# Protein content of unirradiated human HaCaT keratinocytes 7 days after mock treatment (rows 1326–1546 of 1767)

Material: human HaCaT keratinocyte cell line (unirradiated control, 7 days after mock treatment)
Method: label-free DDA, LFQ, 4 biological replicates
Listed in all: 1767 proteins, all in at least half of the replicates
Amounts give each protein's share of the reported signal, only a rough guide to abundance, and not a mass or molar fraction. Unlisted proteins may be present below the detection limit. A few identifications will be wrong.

Gene	Name	Amount (ppm)	Detected in
ST14	Suppressor of tumorigenicity 14 protein	72	4/4
SLC25A22	Mitochondrial glutamate carrier 1	71	4/4
DNAJB11	DnaJ homolog subfamily B member 11	71	4/4
STAT6	Signal transducer and activator of transcription 6	71	4/4
DNM2	Dynamin-2	71	4/4
RO60	RNA-binding protein RO60	71	4/4
TRMT10C	tRNA methyltransferase 10 homolog C	71	3/4
MARS1	Methionine--tRNA ligase, cytoplasmic	71	4/4
ADSL	Adenylosuccinate lyase	71	4/4
CPT1A	Carnitine O-palmitoyltransferase 1, liver isoform	70	3/4
RNPS1	RNA-binding protein with serine-rich domain 1	70	3/4
UCHL5	Ubiquitin carboxyl-terminal hydrolase isozyme L5	70	4/4
ACP1	Low molecular weight phosphotyrosine protein phosphatase	70	4/4
TCERG1	Transcription elongation regulator 1	70	4/4
XPNPEP1	Xaa-Pro aminopeptidase 1	70	4/4
LSM2	U6 snRNA-associated Sm-like protein LSm2	69	4/4
SRRM2	Serine/arginine repetitive matrix protein 2	69	4/4
PQBP1	Polyglutamine-binding protein 1	69	4/4
MRI1	Methylthioribose-1-phosphate isomerase	69	4/4
RPS9	Small ribosomal subunit protein uS4	69	2/4
SEC24C	Protein transport protein Sec24C	69	4/4
EML2	Echinoderm microtubule-associated protein-like 2	69	4/4
CTBP1	C-terminal-binding protein 1	68	4/4
FLII	Protein flightless-1 homolog	68	3/4
CASP1	Caspase-1	68	4/4
CHD4/CHD5	Chromodomain-helicase-DNA-binding protein 4	68	3/4
COPS4	COP9 signalosome complex subunit 4	68	4/4
UMPS	Uridine 5'-monophosphate synthase	68	3/4
HMGB3	High mobility group protein B3	68	4/4
LPP	Lipoma-preferred partner	68	4/4
SNX6	Sorting nexin-6	68	4/4
ITGB6	Integrin beta-6	68	2/4
SH3BGRL	Adapter SH3BGRL	68	4/4
ADISSP	Adipose-secreted signaling protein	68	4/4
ABHD10	Palmitoyl-protein thioesterase ABHD10, mitochondrial	68	4/4
NUCKS1	Nuclear ubiquitous casein and cyclin-dependent kinase substrate 1	67	3/4
VSNL1	Visinin-like protein 1	67	3/4
ANXA9	Annexin A9	67	3/4
TIMM44	Mitochondrial import inner membrane translocase subunit TIM44	67	4/4
ACOT13	Acyl-coenzyme A thioesterase 13	67	4/4
GNAI3	Guanine nucleotide-binding protein G(i) subunit alpha-3	67	3/4
TAPBP	Tapasin	67	2/4
PLRG1	Pleiotropic regulator 1	66	3/4
CRKL	Crk-like protein	66	4/4
CD2AP	CD2-associated protein	66	3/4
NDRG2	Protein NDRG2	66	4/4
NDUFA6	NADH dehydrogenase [ubiquinone] 1 alpha subcomplex subunit 6	66	4/4
CHTOP	Chromatin target of PRMT1 protein	66	2/4
DNAJA1	DnaJ homolog subfamily A member 1	65	3/4
PBDC1	Protein PBDC1	65	3/4
PICALM	Phosphatidylinositol-binding clathrin assembly protein	65	4/4
HSPA2	Heat shock-related 70 kDa protein 2	65	4/4
POLR2B	DNA-directed RNA polymerase II subunit RPB2	65	4/4
KGD4	Alpha-ketoglutarate dehydrogenase component 4	65	4/4
SAR1A	Small COPII coat GTPase SAR1A	65	2/4
REXO2	Oligoribonuclease, mitochondrial	65	3/4
CRYBG1	Beta/gamma crystallin domain-containing protein 1	65	4/4
LAMTOR3	Ragulator complex protein LAMTOR3	65	2/4
PTPRK	Receptor-type tyrosine-protein phosphatase kappa	64	3/4
ACAD9	Complex I assembly factor ACAD9, mitochondrial	64	2/4
EMD	Emerin	64	2/4
UBA2	SUMO-activating enzyme subunit 2	64	4/4
PLOD1	Procollagen-lysine,2-oxoglutarate 5-dioxygenase 1	64	2/4
COQ9	Ubiquinone biosynthesis protein COQ9, mitochondrial	64	4/4
LONP1	Lon protease homolog, mitochondrial	64	4/4
ZNRD2	Protein ZNRD2	64	3/4
SLC25A11	Mitochondrial 2-oxoglutarate/malate carrier protein	64	2/4
AHCYL1/AHCYL2	S-adenosylhomocysteine hydrolase-like protein 1	64	4/4
GLS	Glutaminase kidney isoform, mitochondrial	63	3/4
VARS1	Valine--tRNA ligase	63	4/4
NPTN	Neuroplastin	63	2/4
DDX23	Probable ATP-dependent RNA helicase DDX23	63	4/4
MTX2	Metaxin-2	63	3/4
NDUFA9	NADH dehydrogenase [ubiquinone] 1 alpha subcomplex subunit 9, mitochondrial	63	2/4
SH3BP1/BARGIN	SH3 domain-binding protein 1	63	4/4
RAVER1	Ribonucleoprotein PTB-binding 1	63	4/4
HMGCL	Hydroxymethylglutaryl-CoA lyase, mitochondrial	63	4/4
IPO4	Importin-4	63	4/4
ATP6V1B1	V-type proton ATPase subunit B, kidney isoform	63	4/4
NOP10	H/ACA ribonucleoprotein complex subunit 3	62	3/4
BPNT1	3'(2'),5'-bisphosphate nucleotidase 1	62	4/4
MRPS18B	Small ribosomal subunit protein mS40	62	3/4
MINK1	Misshapen-like kinase 1	62	3/4
ITGA2	Integrin alpha-2	62	2/4
MYCBP	c-Myc-binding protein	62	2/4
PGM3	Phosphoacetylglucosamine mutase	62	2/4
MAOA	Amine oxidase [flavin-containing] A	62	2/4
CKAP5	Cytoskeleton-associated protein 5	62	3/4
CYRIB	CYFIP-related Rac1 interactor B	61	4/4
SCAMP2	Secretory carrier-associated membrane protein 2	61	2/4
TTC1	Tetratricopeptide repeat protein 1	61	3/4
DGKA	Diacylglycerol kinase alpha	61	4/4
HTATIP2	Protein HTATIP2	61	4/4
ACAA1	3-ketoacyl-CoA thiolase, peroxisomal	61	4/4
PRMT5	Protein arginine N-methyltransferase 5	61	4/4
SMU1	WD40 repeat-containing protein SMU1	61	4/4
PSMD9	26S proteasome non-ATPase regulatory subunit 9	61	3/4
BCAP31	B-cell receptor-associated protein 31	60	2/4
ATXN10	Ataxin-10	60	4/4
NUP88	Nuclear pore complex protein Nup88	60	3/4
NIT1	Deaminated glutathione amidase	60	4/4
SART1	U4/U6.U5 tri-snRNP-associated protein 1	60	4/4
PDAP1	28 kDa heat- and acid-stable phosphoprotein	60	3/4
NT5C2	Cytosolic purine 5'-nucleotidase	60	4/4
PCK2	Phosphoenolpyruvate carboxykinase [GTP], mitochondrial	60	3/4
NCOA5	Nuclear receptor coactivator 5	60	4/4
DCUN1D1	DCN1-like protein 1	60	3/4
LLGL1	Lethal(2) giant larvae protein homolog 1	60	3/4
PLPBP	Pyridoxal phosphate homeostasis protein	59	4/4
STAT1	Signal transducer and activator of transcription 1-alpha/beta	59	3/4
KRT2	Keratin, type II cytoskeletal 2 epidermal	59	2/4
ETF1	Eukaryotic peptide chain release factor subunit 1	59	4/4
AGPS	Alkyldihydroxyacetonephosphate synthase, peroxisomal	59	4/4
RPS6KA1	Ribosomal protein S6 kinase alpha-1	59	3/4
RBX1	E3 ubiquitin-protein ligase RBX1	59	3/4
SART3	Spliceosome associated factor 3, U4/U6 recycling protein	59	3/4
CD276	CD276 antigen	58	2/4
SMAD3	Mothers against decapentaplegic homolog 3	58	4/4
HNRNPLL	Heterogeneous nuclear ribonucleoprotein L-like	58	3/4
IDH2	Isocitrate dehydrogenase [NADP], mitochondrial	58	4/4
MMP14	Matrix metalloproteinase-14	58	2/4
PEA15	Astrocytic phosphoprotein PEA-15	58	3/4
ALAD	Delta-aminolevulinic acid dehydratase	58	3/4
ATXN2L	Ataxin-2-like protein	58	4/4
KTN1	Kinectin	58	2/4
TJP1	Tight junction protein 1	58	4/4
GSK3B	Glycogen synthase kinase-3 beta	57	3/4
HEBP1	Heme-binding protein 1	57	3/4
NUP153	Nuclear pore complex protein Nup153	57	4/4
CYP1B1	Cytochrome P450 1B1	57	2/4
MAPRE2	Microtubule-associated protein RP/EB family member 2	57	3/4
PELP1	Proline-, glutamic acid- and leucine-rich protein 1	57	4/4
PREP	Prolyl endopeptidase	57	4/4
NIF3L1	NIF3-like protein 1	57	4/4
EEA1	Early endosome antigen 1	57	4/4
DYNC1LI2	Cytoplasmic dynein 1 light intermediate chain 2	56	4/4
PSMF1	Proteasome inhibitor PI31 subunit	56	2/4
NUP133	Nuclear pore complex protein Nup133	56	2/4
TUBG1/TUBG2	Tubulin gamma-1 chain	56	3/4
MCCC1	Methylcrotonoyl-CoA carboxylase subunit alpha, mitochondrial	56	4/4
MAP2K3	Dual specificity mitogen-activated protein kinase kinase 3	56	3/4
SNX3	Sorting nexin-3	56	3/4
NDUFA12	NADH dehydrogenase [ubiquinone] 1 alpha subcomplex subunit 12	55	3/4
CBX5	Chromobox protein homolog 5	55	2/4
PRKAR2A	cAMP-dependent protein kinase type II-alpha regulatory subunit	55	4/4
WASL	Actin nucleation-promoting factor WASL	55	4/4
HSD17B8	(3R)-3-hydroxyacyl-CoA dehydrogenase	55	3/4
SVIL	Supervillin	55	4/4
NDUFS5	NADH dehydrogenase [ubiquinone] iron-sulfur protein 5	55	2/4
NDUFB8	NADH dehydrogenase [ubiquinone] 1 beta subcomplex subunit 8, mitochondrial	55	3/4
PDLIM5	PDZ and LIM domain protein 5	55	4/4
PSMD8	26S proteasome non-ATPase regulatory subunit 8	55	3/4
ATP5F1E/ATP5F1EP2	ATP synthase F(1) complex subunit epsilon, mitochondrial	54	2/4
ITGAV	Integrin alpha-V	54	4/4
LCN2	Neutrophil gelatinase-associated lipocalin	54	4/4
RAB2A	Ras-related protein Rab-2A	54	2/4
GUK1	Guanylate kinase	54	3/4
NCBP2	Nuclear cap-binding protein subunit 2	54	4/4
CTPS1	CTP synthase 1	54	4/4
SRP72	Signal recognition particle subunit SRP72	54	3/4
BAG3	BAG family molecular chaperone regulator 3	53	4/4
KCTD12	BTB/POZ domain-containing protein KCTD12	53	3/4
ARHGEF7	Rho guanine nucleotide exchange factor 7	53	4/4
SCO1	Protein SCO1 homolog, mitochondrial	53	2/4
EML4	Echinoderm microtubule-associated protein-like 4	53	3/4
CSTF1	Cleavage stimulation factor subunit 1	53	3/4
NFS1	Cysteine desulfurase	53	2/4
GCLC	Glutamate--cysteine ligase catalytic subunit	53	3/4
NAPRT	Nicotinate phosphoribosyltransferase	52	4/4
TRMT6	tRNA (adenine(58)-N(1))-methyltransferase non-catalytic subunit TRM6	52	3/4
MYO6	Unconventional myosin-VI	52	4/4
LIMS1/LIMS2	LIM and senescent cell antigen-like-containing domain protein 1	52	3/4
PDCD5	Programmed cell death protein 5	52	4/4
DIS3	Exosome complex exonuclease RRP44	52	4/4
TP53	Cellular tumor antigen p53	52	3/4
SEC23B	Protein transport protein Sec23B	52	3/4
TBC1D2	TBC1 domain family member 2A	52	4/4
PRPF6	Pre-mRNA-processing factor 6	52	4/4
NT5DC1	5'-nucleotidase domain-containing protein 1	51	3/4
ILK	Scaffold protein ILK	51	3/4
YARS2	Tyrosine--tRNA ligase, mitochondrial	51	3/4
TXNRD1	Thioredoxin reductase 1, cytoplasmic	51	2/4
SAMHD1	Deoxynucleoside triphosphate triphosphohydrolase SAMHD1	51	4/4
RAD21	Double-strand-break repair protein rad21 homolog	51	4/4
NFKB1	Nuclear factor NF-kappa-B p105 subunit	51	3/4
DSC2	Desmocollin-2	51	2/4
THYN1	Thymocyte nuclear protein 1	50	4/4
BAG6	Large proline-rich protein BAG6	50	4/4
WIPF2	WAS/WASL-interacting protein family member 2	50	3/4
GRB7	Growth factor receptor-bound protein 7	50	4/4
PRPF4	U4/U6 small nuclear ribonucleoprotein Prp4	50	4/4
EIF4G2	Eukaryotic translation initiation factor 4 gamma 2	50	4/4
MRPL41	Large ribosomal subunit protein mL41	50	3/4
PITHD1	PITH domain-containing protein 1	50	3/4
PNPO	Pyridoxine-5'-phosphate oxidase	50	3/4
NUBP2	Cytosolic Fe-S cluster assembly factor NUBP2	50	2/4
RTF2	Replication termination factor 2	49	3/4
FHL2	Four and a half LIM domains protein 2	49	4/4
SMC2	Structural maintenance of chromosomes protein 2	49	4/4
PFKM	ATP-dependent 6-phosphofructokinase, muscle type	49	4/4
INTS3	Integrator complex subunit 3	49	3/4
DYNLL2	Dynein light chain 2, cytoplasmic	49	2/4
PRKRA	Interferon-inducible double-stranded RNA-dependent protein kinase activator A	48	3/4
POLDIP3	Polymerase delta-interacting protein 3	48	4/4
PPT1	Palmitoyl-protein thioesterase 1	48	4/4
POLR2H	DNA-directed RNA polymerases I, II, and III subunit RPABC3	48	3/4
ZNF185	Zinc finger protein 185	48	4/4
DIDO1	Death-inducer obliterator 1	47	4/4
EIF3K	Eukaryotic translation initiation factor 3 subunit K	47	3/4
BAX	Apoptosis regulator BAX	47	4/4
RBM10	RNA-binding protein 10	47	3/4
RIC8A	Chaperone Ric-8A	47	4/4
ARPC1A	Actin-related protein 2/3 complex subunit 1A	47	2/4
PDP1	[Pyruvate dehydrogenase [acetyl-transferring]]-phosphatase 1, mitochondrial	47	3/4
SP100	Nuclear autoantigen Sp-100	47	4/4
IK	Protein Red	47	3/4
ABCE1	ATP-binding cassette sub-family E member 1	46	2/4
NUP62	Nuclear pore glycoprotein p62	46	2/4
EDC4	Enhancer of mRNA-decapping protein 4	46	2/4
RABL6	Rab-like protein 6	46	2/4
RBM15	RNA-binding protein 15	46	3/4